## RABG3A, Ras-related protein RABG3a in Arabidopsis thaliana [Q948K8]

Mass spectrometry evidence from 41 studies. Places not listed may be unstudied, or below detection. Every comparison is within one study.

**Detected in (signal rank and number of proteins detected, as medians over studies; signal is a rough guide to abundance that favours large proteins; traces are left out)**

root [rank 870 of 6600 (5 studies, 260 to 1100)]
seed [rank 1300 of 7800 (1 study)]
cultured cells [rank 1000 of 3500 (3 studies, 930 to 1400)]
cell suspension culture [rank 1500 of 4800 (1 study)]
leaf epidermis [rank 1300 of 3700 (1 study)]
shoot [rank 1500 of 4400 (5 studies, 550 to 3200)]
seedling [rank 1600 of 4300 (15 studies, middle half 1300 to 2100)]
leaf epidermis (Arabidopsis thaliana with Fusarium graminearum) [rank 1500 of 3600 (1 study)]
whole plant [rank 2000 of 4600 (5 studies, 1700 to 3200)]
seedling (Arabidopsis thaliana with Actinacidiphila cocklensis) [rank 1500 of 2400 (1 study)]
seedling (Arabidopsis thaliana with Actinacidiphila bryophytorum) [rank 1500 of 2400 (1 study)]
leaf [rank 1900 of 3000 (5 studies, 1400 to 2200)]
mature pollen [rank 2600 of 3700 (1 study)]

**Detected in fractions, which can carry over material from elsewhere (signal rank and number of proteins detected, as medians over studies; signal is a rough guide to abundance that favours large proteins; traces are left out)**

root, plasma membrane [rank 420 of 4800 (1 study)]
cultured cells, clathrin-coated vesicles [rank 650 of 3400 (1 study)]
leaf, membranes [rank 630 of 2600 (1 study)]

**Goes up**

Arabidopsis thaliana plants | nitrogen starvation vs control with nitrogen, in atg5 knockout | 2.2x (n=4)
Arabidopsis thaliana plants | nitrogen starvation vs control with nitrogen, in atg8 nine-gene mutant | 1.6x (n=4)

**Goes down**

seeds of Arabidopsis thaliana accession Cvi-0 | imbibed (48 h) vs after-ripened seeds, monosomal fraction | quantified only in Cvi AR mono (n=3)
Arabidopsis thaliana plants | carbon starvation vs control with carbon, in atg8 nine-gene mutant | 2.2x (n=4)

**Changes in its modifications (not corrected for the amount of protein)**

K141 ubiquitination (K-ε-GG) (Q948K8): 10-day-old Arabidopsis thaliana seedlings | dexamethasone (10 µM, 6 h, VND7 induction) vs mock, in VND7-VP16-GR line | 3.2x higher (n=4)